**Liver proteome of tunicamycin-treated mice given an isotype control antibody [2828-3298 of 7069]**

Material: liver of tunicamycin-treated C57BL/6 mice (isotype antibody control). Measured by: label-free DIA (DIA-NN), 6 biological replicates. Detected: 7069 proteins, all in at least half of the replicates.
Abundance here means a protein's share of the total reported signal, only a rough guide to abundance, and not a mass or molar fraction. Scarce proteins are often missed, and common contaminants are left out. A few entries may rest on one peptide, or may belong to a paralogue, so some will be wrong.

Unc119b/Unc119 [Q8C4B4]: 32 ppm; Papss1 [Q60967]: 32 ppm; Pgpep1 [Q9ESW8]: 32 ppm; Tnpo3 [Q6P2B1]: 32 ppm; Trim14 [Q8BVW3]: 32 ppm; Cul5 [Q9D5V5]: 32 ppm; Ubr4 [A2AN08]: 32 ppm; Ublcp1 [Q8BGR9]: 32 ppm; Emd [O08579]: 32 ppm; Atl1/Atl3 [Q8BH66]: 32 ppm; Lsm6 [P62313]: 32 ppm; Commd3 [Q63829]: 32 ppm; Nudt16 [Q6P3D0]: 32 ppm; Jup [Q02257]: 32 ppm; Timm29 [Q8BGX2]: 32 ppm; Kmt2d [Q6PDK2]: 32 ppm; Gnaq [P21279]: 32 ppm; Ddah2 [Q99LD8]: 32 ppm.
Ctnnbl1 [Q9CWL8]: 32 ppm; Gripap1 [Q8VD04]: 32 ppm; Mapk10/Mapk9 [Q61831]: 32 ppm; Mindy1 [Q76LS9]: 32 ppm; Stat5a/Stat5b [P42230]: 32 ppm; Adpgk [Q8VDL4]: 32 ppm; Nop16 [Q9CPT5]: 32 ppm; Xrn2 [Q9DBR1]: 32 ppm; Sdsl [Q8R238]: 32 ppm; Abcb10 [Q9JI39]: 32 ppm; Vbp1 [P61759]: 32 ppm; Cul3 [Q9JLV5]: 32 ppm; Ccar2 [Q8VDP4]: 32 ppm; Cul4b/Cul4a [A2A432]: 32 ppm; Rragb/Rraga [Q6NTA4]: 32 ppm; Hmgb3 [O54879]: 32 ppm; Jak1 [P52332]: 32 ppm; Snapin [Q9Z266]: 32 ppm.
Flot1 [O08917]: 32 ppm; Orm1 [Q60590]: 32 ppm; Lyn [P25911]: 32 ppm; Nars2 [Q8BGV0]: 32 ppm; Pea15 [Q62048]: 32 ppm; Serhl [Q9EPB5]: 32 ppm; Gosr2 [O35166]: 32 ppm; Depp1 [Q8K2F3]: 32 ppm, found in 3 of 6; Fscn1 [Q61553]: 32 ppm; Plod1 [Q9R0E2]: 32 ppm; Naa35 [Q6PHQ8]: 32 ppm; Xpo7 [Q9EPK7]: 32 ppm; Farp1 [F8VPU2]: 32 ppm; Tial1 [P70318]: 32 ppm; Znrd2 [P56873]: 32 ppm; Hltf [Q6PCN7]: 32 ppm; Tubb3 [Q9ERD7]: 32 ppm; Fam234a [Q8C0Z1]: 31 ppm.
Washc3 [Q9CR27]: 31 ppm; Ranbp3 [Q9CT10]: 31 ppm; Mocs2 [Q9Z223]: 31 ppm; Ap3m1 [Q9JKC8]: 31 ppm; Larp4b [Q6A0A2]: 31 ppm; Mrps25 [Q9D125]: 31 ppm; Cln8 [Q9QUK3]: 31 ppm; Slk [O54988]: 31 ppm; Cstf3 [Q99LI7]: 31 ppm; Fam98b [Q80VD1]: 31 ppm; Cdh2 [P15116]: 31 ppm; Hcfc1 [Q61191]: 31 ppm; Bzw2 [Q91VK1]: 31 ppm; Tjp1 [P39447]: 31 ppm; Yipf3 [Q3UDR8]: 31 ppm; Fmnl3 [Q6ZPF4]: 31 ppm, found in 4 of 6; Sec22a [Q8BH47]: 31 ppm; Uncharacterized protein C1orf50 homolog (Q5EBG8): 31 ppm.
Prpf6 [Q91YR7]: 31 ppm; Maip1 [Q8BHE8]: 31 ppm; Sap18 [O55128]: 31 ppm; Golga2 [Q921M4]: 31 ppm; Erc2/Erc1 [Q6PH08]: 31 ppm; Edc4 [Q3UJB9]: 31 ppm; Luc7l [Q9CYI4]: 31 ppm; Ifitm3 [Q9CQW9]: 31 ppm; Parp4 [E9PYK3]: 31 ppm; Snx12 [O70493]: 31 ppm; Steap1 [Q9CWR7]: 31 ppm, found in 4 of 6; Clip1 [Q922J3]: 31 ppm; Mylk [Q6PDN3]: 31 ppm; Ppp1r11 [Q8K1L5]: 31 ppm; Slc3a2 [P10852]: 31 ppm; Uros [P51163]: 31 ppm; Map1s [Q8C052]: 31 ppm; Usp15 [Q8R5H1]: 31 ppm.
Lcn2 [P11672]: 31 ppm; Snrpf [P62307]: 31 ppm; Gnaz/Gna11/Gnaq/… [O70443]: 31 ppm, found in 5 of 6; Dock2 [Q8C3J5]: 31 ppm; Ppih [Q9D868]: 31 ppm; Pdk2 [Q9JK42]: 31 ppm; Rap2b/Rap2a/Rap2c [P61226]: 31 ppm; Timm22 [Q9CQ85]: 31 ppm; Sgk3/Sgk2 [Q9ERE3]: 30 ppm; Dnajc2 [P54103]: 30 ppm; Gns [Q8BFR4]: 30 ppm; Prrc2a [Q7TSC1]: 30 ppm; Pdlim7 [Q3TJD7]: 30 ppm; Isca2 [Q9DCB8]: 30 ppm; Rigi [Q6Q899]: 30 ppm; Tmem106b [Q80X71]: 30 ppm; Yif1b [Q9CX30]: 30 ppm; Cit [P49025]: 30 ppm.
Ubqln4 [Q99NB8]: 30 ppm; Abca6 [Q8K441]: 30 ppm; Serf2 [P84102]: 30 ppm; Coa3 [Q9D2R6]: 30 ppm; Aup1 [P70295]: 30 ppm; Eif2s3y [Q9Z0N2]: 30 ppm; Mrps18c [Q8R2L5]: 30 ppm; Osgep [Q8BWU5]: 30 ppm; Prrc2c [Q3TLH4]: 30 ppm; Ubl5 [Q9EPV8]: 30 ppm; Snx4 [Q91YJ2]: 30 ppm; Lbr [Q3U9G9]: 30 ppm; Rbks [Q8R1Q9]: 30 ppm; Kif4 [P33174]: 30 ppm, found in 5 of 6; Sqle [P52019]: 30 ppm; Psmb9 [P28076]: 30 ppm; Dnajb9 [Q9QYI6]: 30 ppm; Hpcal1 [P62748]: 30 ppm.
Slco2b1 [Q8BXB6]: 30 ppm; Acot3 [Q9QYR7]: 30 ppm; Phkb [Q7TSH2]: 30 ppm; Dusp23 [Q6NT99]: 30 ppm; Tm9sf1 [Q9DBU0]: 30 ppm; Pbdc1 [Q9D0B6]: 30 ppm; Ybx3 [Q9JKB3]: 30 ppm; Top1 [Q04750]: 30 ppm; Slc35b1 [P97858]: 30 ppm; Ascc3 [E9PZJ8]: 30 ppm; Mgst3 [Q9CPU4]: 30 ppm; Lsg1 [Q3UM18]: 30 ppm; Mrpl2 [Q9D773]: 30 ppm; Prxl2b [Q9DB60]: 30 ppm; Taok1/Taok3 [Q5F2E8]: 30 ppm; Wasf2 [Q8BH43]: 30 ppm; Atp6v1f [Q9D1K2]: 30 ppm; Tcaf2 [Q921K8]: 30 ppm.
Ranbp2 [Q9ERU9]: 30 ppm; Rbm4/Rbm4b [Q8C7Q4]: 30 ppm; Bin2/Bin1 [D3Z6Q9]: 30 ppm; Spart [Q8R1X6]: 30 ppm; Ivns1abp [Q920Q8]: 30 ppm; Itsn2 [Q9Z0R6]: 30 ppm; Grsf1 [Q8C5Q4]: 30 ppm; Stx4 [P70452]: 30 ppm; Etfrf1 [Q91V16]: 30 ppm; Dennd10 [Q9D8N2]: 30 ppm; Atg4b [Q8BGE6]: 30 ppm; Psmb10 [O35955]: 30 ppm; Rpa2 [Q62193]: 30 ppm; Rras2 [P62071]: 30 ppm; Hectd1 [Q69ZR2]: 30 ppm; Dpysl4 [O35098]: 30 ppm, found in 3 of 6; Gosr1 [O88630]: 30 ppm; Tpr [F6ZDS4]: 30 ppm.
Hccs [P53702]: 30 ppm; Baiap2l1 [Q9DBJ3]: 30 ppm; Agfg1 [Q8K2K6]: 30 ppm; Ago2 [Q8CJG0]: 30 ppm; Klc4 [Q9DBS5]: 30 ppm; Smc1a [Q9CU62]: 30 ppm; Inpp1 [P49442]: 30 ppm; Gga1 [Q8R0H9]: 30 ppm; Hmga1 [P17095]: 30 ppm; Pank1/Pank3 [Q8K4K6]: 30 ppm; Hexa [P29416]: 30 ppm; Fermt1/Fermt2 [P59113]: 30 ppm; Pspc1 [Q8R326]: 29 ppm; Marchf5 [Q3KNM2]: 29 ppm; Tssc4 [Q9JHE7]: 29 ppm; Bcs1l [Q9CZP5]: 29 ppm; Armt1 [A6H630]: 29 ppm; Phactr4 [Q501J7]: 29 ppm.
Siae [P70665]: 29 ppm; Pnn [O35691]: 29 ppm; Parp9 [Q8CAS9]: 29 ppm; Thumpd1 [Q99J36]: 29 ppm; Bag2 [Q91YN9]: 29 ppm, found in 5 of 6; Prpf31 [Q8CCF0]: 29 ppm; Prpf40a [Q9R1C7]: 29 ppm; Rwdd1 [Q9CQK7]: 29 ppm; Irak2 [Q8CFA1]: 29 ppm; Cyrib [Q921M7]: 29 ppm; Dnajb12 [Q9QYI4]: 29 ppm; Spg7 [Q3ULF4]: 29 ppm; Map2k4 [P47809]: 29 ppm; Pld4 [Q8BG07]: 29 ppm; Src/Yes1 [P05480]: 29 ppm; Appl1 [Q8K3H0]: 29 ppm; Dnm3 [Q8BZ98]: 29 ppm; Ifih1 [Q8R5F7]: 29 ppm.
Tmem126b [Q9D1R1]: 29 ppm; Smu1 [Q3UKJ7]: 29 ppm; Thtpa [Q8JZL3]: 29 ppm; Bloc1s2 [Q9CWG9]: 29 ppm, found in 5 of 6; Rufy1 [Q8BIJ7]: 29 ppm; Hdac6 [Q9Z2V5]: 29 ppm; Klkb1 [P26262]: 29 ppm; Itga5 [P11688]: 29 ppm; Palld [Q9ET54]: 29 ppm; Timm9 [Q9WV98]: 29 ppm; Alg10b [Q3UGP8]: 29 ppm; Strn [O55106]: 29 ppm; Osbpl2 [Q8BX94]: 29 ppm; Cdc42bpb [Q7TT50]: 29 ppm; Txlna [Q6PAM1]: 29 ppm; Cd81 [P35762]: 29 ppm; Atpaf2 [Q91YY4]: 29 ppm; Taok3 [Q8BYC6]: 29 ppm.
Ptgr1 [Q91YR9]: 29 ppm; Npm3 [Q9CPP0]: 29 ppm; Hspbp1 [Q99P31]: 29 ppm; Zfand6 [Q9DCH6]: 29 ppm; Gdap2 [Q9DBL2]: 28 ppm; Akap12 [Q9WTQ5]: 28 ppm; Ostc [Q78XF5]: 28 ppm; Lyar [Q08288]: 28 ppm; Cideb [O70303]: 28 ppm; Pex3 [Q9QXY9]: 28 ppm; Ig gamma-2A chain C region secreted form (P01864): 28 ppm; Rbm17 [Q8JZX4]: 28 ppm; Hip1r [Q9JKY5]: 28 ppm; Mtm1 [Q9Z2C5]: 28 ppm; Tmem237 [Q3V0J1]: 28 ppm, found in 3 of 6; Golga1 [Q9CW79]: 28 ppm; Cmtr1 [Q9DBC3]: 28 ppm; Snap47 [Q8R570]: 28 ppm.
Gatd1 [Q8BFQ8]: 28 ppm; Bin1 [O08539]: 28 ppm; Washc4 [Q3UMB9]: 28 ppm; Fbxo6 [Q9QZN4]: 28 ppm; Idnk [Q8R0J8]: 28 ppm; Tubg1 [P83887]: 28 ppm; Map1lc3a/Map1lc3b [Q91VR7]: 28 ppm; Cyp4b1 [Q64462]: 28 ppm; Tomm34 [Q9CYG7]: 28 ppm; Gak [Q99KY4]: 28 ppm; Mospd2 [Q9CWP6]: 28 ppm; Mrpl27 [Q99N92]: 28 ppm; Parp12 [Q8BZ20]: 28 ppm; Actr10 [Q9QZB7]: 28 ppm; Chil3 [O35744]: 28 ppm; Tmx2 [Q9D710]: 28 ppm; Uqcc2 [Q9CQY6]: 28 ppm; Tmem43 [Q9DBS1]: 28 ppm.
Yif1a [Q91XB7]: 28 ppm; Zranb2 [Q9R020]: 28 ppm; Rab22a/Rab31 [P35285]: 28 ppm; Ddx50 [Q99MJ9]: 28 ppm; Dlgap4 [B1AZP2]: 28 ppm; Fads2 [Q9Z0R9]: 28 ppm; Abt1 [Q9QYL7]: 28 ppm; Znf326 [O88291]: 28 ppm; Pithd1 [Q8BWR2]: 28 ppm; Qki [Q9QYS9]: 28 ppm; Npl [Q9DCJ9]: 28 ppm; Nt5c3a [Q9D020]: 28 ppm; Vkorc1 [Q9CRC0]: 28 ppm; Serpinh1 [P19324]: 28 ppm; Dek [Q7TNV0]: 28 ppm; Slc38a10 [Q5I012]: 28 ppm; Son [Q9QX47]: 28 ppm; Nck2/Nck1 [O55033]: 28 ppm.
Lrba [Q9ESE1]: 28 ppm; Dnajb1 [Q9QYJ3]: 28 ppm; Zfyve1 [Q810J8]: 28 ppm; Fbln1 [Q08879]: 28 ppm; Ccdc6 [D3YZP9]: 28 ppm; Cryzl1 [Q921W4]: 27 ppm; Cdh1 [P09803]: 27 ppm; Cbfb [Q08024]: 27 ppm; Usp7 [Q6A4J8]: 27 ppm; Rela [Q04207]: 27 ppm; Gigyf2 [Q6Y7W8]: 27 ppm; Aox2 [Q5SGK3]: 27 ppm; Arfgef2/Arfgef1 [A2A5R2]: 27 ppm; Sorbs1 [Q62417]: 27 ppm; Hypk [Q9CR41]: 27 ppm; Fxr2 [Q9WVR4]: 27 ppm; Tnpo2 [Q99LG2]: 27 ppm; Dhx36 [Q8VHK9]: 27 ppm.
Rai14 [Q9EP71]: 27 ppm; Eri3 [Q8C460]: 27 ppm; Scfd2 [Q8BTY8]: 27 ppm; Dmd [P11531]: 27 ppm; Sc5d [O88822]: 27 ppm; Chm [Q9QXG2]: 27 ppm; Tmem120a [Q8C1E7]: 27 ppm; Prune1 [Q8BIW1]: 27 ppm; Dnajb4 [Q9D832]: 27 ppm; Tmf1 [B9EKI3]: 27 ppm; Nme8 [Q715T0]: 27 ppm; Dnajb6/Dnajb2 [O54946]: 27 ppm; Has1 [Q61647]: 27 ppm, found in 4 of 6; Cog7 [Q3UM29]: 27 ppm; Strn3 [Q9ERG2]: 27 ppm; Emc10 [Q3TAS6]: 27 ppm; Ppp2r5e [Q61151]: 27 ppm; Rhag [Q9QUT0]: 27 ppm.
Nmnat3 [Q99JR6]: 27 ppm; Steap4 [Q923B6]: 27 ppm; Ilvbl [Q8BU33]: 27 ppm; Tapt1 [Q4VBD2]: 27 ppm; Rnf126 [Q91YL2]: 27 ppm; Saraf [Q8R3Q0]: 27 ppm; Sh3glb1 [Q9JK48]: 27 ppm; Tmx3 [Q8BXZ1]: 27 ppm; Bicra [F8VPZ9]: 27 ppm, found in 3 of 6; Cyb5r1 [Q9DB73]: 27 ppm; Rab32 [Q9CZE3]: 27 ppm; Timmdc1 [Q8BUY5]: 27 ppm; Ttn [A2ASS6]: 27 ppm; Atg16l1 [Q8C0J2]: 27 ppm; Csrp3 [P50462]: 27 ppm; Ears2 [Q9CXJ1]: 27 ppm; Ccdc134 [Q8C7V8]: 27 ppm; Pik3c3 [Q6PF93]: 27 ppm.
Ccdc9 [Q8VC31]: 27 ppm; Lin7a [Q8JZS0]: 27 ppm; Ncbp1 [Q3UYV9]: 27 ppm; Fkbp15 [Q6P9Q6]: 27 ppm; Aqr [Q8CFQ3]: 27 ppm; Arrb1 [Q8BWG8]: 27 ppm; Hkdc1 [Q91W97]: 27 ppm; Fmo4 [Q8VHG0]: 27 ppm; Fam114a1 [Q9D281]: 27 ppm; Pex11g [Q6P6M5]: 27 ppm; Arhgap17 [Q3UIA2]: 27 ppm; Ric8a [Q3TIR3]: 27 ppm; Ppp6r1 [Q7TSI3]: 27 ppm; Slc16a10 [Q3U9N9]: 27 ppm; Trmt6 [Q8CE96]: 27 ppm; Exoc7 [O35250]: 27 ppm; Psme3ip1 [Q91WE2]: 27 ppm; Eny2 [Q9JIX0]: 27 ppm.
Washc1 [Q8VDD8]: 27 ppm; Stmn1/Stmn2 [P54227]: 26 ppm; Hook2 [Q7TMK6]: 26 ppm; Pak2 [Q8CIN4]: 26 ppm; Ier3ip1 [Q9CR20]: 26 ppm; S100a6 [P14069]: 26 ppm; Mrpl10 [Q3TBW2]: 26 ppm; Chtop [Q9CY57]: 26 ppm; Agfg2 [Q80WC7]: 26 ppm; Ankrd17 [Q99NH0]: 26 ppm; Eif2d [Q61211]: 26 ppm; Borcs5 [Q9D920]: 26 ppm; Dhx30 [Q99PU8]: 26 ppm; Slc30a7 [Q9JKN1]: 26 ppm; Dpm3 [Q9D1Q4]: 26 ppm, found in 5 of 6; Rnaset2a/Rnaset2b [C0HKG5]: 26 ppm; Cyp2j6 [O54750]: 26 ppm; Igkv12-41 [P01635]: 26 ppm.
Pacsin1/Pacsin2 [Q61644]: 26 ppm; Hnf4a [P49698]: 26 ppm; Dctn4 [Q8CBY8]: 26 ppm; Serpina3n [Q91WP6]: 26 ppm; Oasl2 [Q9Z2F2]: 26 ppm; Ank3 [G5E8K5]: 26 ppm; Nudt9 [Q8BVU5]: 26 ppm; Myo1d [Q5SYD0]: 26 ppm; Cert1 [Q9EQG9]: 26 ppm; Fam107b [Q3TGF2]: 26 ppm; Msrb2 [Q78J03]: 26 ppm; Guf1 [Q8C3X4]: 26 ppm; Fcho2 [Q3UQN2]: 26 ppm; Sdc1 [P18828]: 26 ppm; Pakap [O54931]: 26 ppm; Hint3 [Q9CPS6]: 26 ppm; Mrpl34 [Q99N91]: 26 ppm; Hck [P08103]: 26 ppm.
Sult1c2 [Q9D939]: 26 ppm; Nfia [Q02780]: 26 ppm; Cdhr1 [Q8VHP6]: 26 ppm; Cwc15 [Q9JHS9]: 26 ppm; Tle3/Tle1/Tle4 [Q08122]: 26 ppm, found in 5 of 6; Rdh10 [Q8VCH7]: 26 ppm; Prkaa1 [Q5EG47]: 26 ppm; Bid [P70444]: 26 ppm; Nlrx1 [Q3TL44]: 26 ppm; Vasp [P70460]: 26 ppm; Akr1b8 [P45377]: 26 ppm; Cyp39a1 [Q9JKJ9]: 26 ppm; Nasp [Q99MD9]: 26 ppm; Washc2 [Q6PGL7]: 26 ppm; FRRS1 [Q8K385]: 26 ppm; Mthfs [Q9D110]: 26 ppm; Tfb1m [Q8JZM0]: 26 ppm; Mon2 [Q80TL7]: 26 ppm.
Hspg2 [Q05793]: 26 ppm; Myadm [O35682]: 26 ppm; Aurkaip1 [Q9DCJ7]: 26 ppm; Smc3 [Q9CW03]: 26 ppm; Ik [Q9Z1M8]: 25 ppm; Sf3b4 [Q8QZY9]: 25 ppm; Trmt61a [Q80XC2]: 25 ppm; Trappc4 [Q9ES56]: 25 ppm; Brap [Q99MP8]: 25 ppm; Mgat2 [Q921V5]: 25 ppm; Otud6b [Q8K2H2]: 25 ppm; Tmed3 [Q78IS1]: 25 ppm; Hars2 [Q99KK9]: 25 ppm; Icam1 [P13597]: 25 ppm; Ciao3 [Q7TMW6]: 25 ppm; Rmnd1 [Q8CI78]: 25 ppm; Trmt10c [Q3UFY8]: 25 ppm; Trmt2a [Q8BNV1]: 25 ppm.
Cd47 [Q61735]: 25 ppm; Cpsf7 [Q8BTV2]: 25 ppm; Nup93 [Q8BJ71]: 25 ppm; Gpcpd1 [Q8C0L9]: 25 ppm; Cbx1 [P83917]: 25 ppm; Erbb2/Egfr [P70424]: 25 ppm; Cavin1 [O54724]: 25 ppm; Prkacb [P68181]: 25 ppm; Dtd1 [Q9DD18]: 25 ppm; Ripk1 [Q60855]: 25 ppm; Kif21a [Q9QXL2]: 25 ppm; Lsm14a [Q8K2F8]: 25 ppm; Tra2a [Q6PFR5]: 25 ppm; Sh3glb2 [Q8R3V5]: 25 ppm; Enoph1 [Q8BGB7]: 25 ppm; Trappc5 [Q9CQA1]: 25 ppm; Recql5 [Q8VID5]: 25 ppm; Cmc2 [Q8K199]: 25 ppm.
Ppp2r5a [Q6PD03]: 25 ppm; Ngly1 [Q9JI78]: 25 ppm; Cyp17a1 [P27786]: 25 ppm; Masp1 [P98064]: 25 ppm; Mrpl3 [Q99N95]: 25 ppm; Nhp2 [Q9CRB2]: 25 ppm; Prelp [Q9JK53]: 25 ppm; Myo1e [E9Q634]: 25 ppm; Nfkb1 [P25799]: 25 ppm; Yipf6 [Q8BR70]: 25 ppm; Atp6v0a1 [Q9Z1G4]: 25 ppm; Ube2h [P62257]: 25 ppm; Wdr82 [Q8BFQ4]: 25 ppm; Degs1 [O09005]: 25 ppm; Lsm5 [P62322]: 25 ppm; Map7d1 [A2AJI0]: 25 ppm; Fmo2 [Q8K2I3]: 25 ppm; Slc38a4 [Q8R1S9]: 25 ppm.
Hmgn2 [P09602]: 25 ppm; Pex11b [Q9Z210]: 25 ppm; Cygb [Q9CX80]: 25 ppm; Tpm2 [P58774]: 25 ppm; Tor1aip1 [Q921T2]: 25 ppm; Ig lambda-1 chain C region (P01843): 25 ppm; Kif3c/Kif3b [O35066]: 25 ppm; Il1rap [Q61730]: 25 ppm; Pus7 [Q91VU7]: 25 ppm; Vti1b [O88384]: 25 ppm; Abcc3 [B2RX12]: 25 ppm; Kif5a/Kif5b [P33175]: 25 ppm; Bag1 [Q60739]: 25 ppm; Slc25a44 [Q8BGF9]: 25 ppm; Svil [Q8K4L3]: 25 ppm; Cdkn2aip [Q8BI72]: 25 ppm; Lipt1 [Q8VCM4]: 25 ppm; Acmsd [Q8R519]: 25 ppm.
Kpna1 [Q60960]: 25 ppm; Mtres1 [Q9CQF4]: 24 ppm; Stxbp3 [Q60770]: 24 ppm.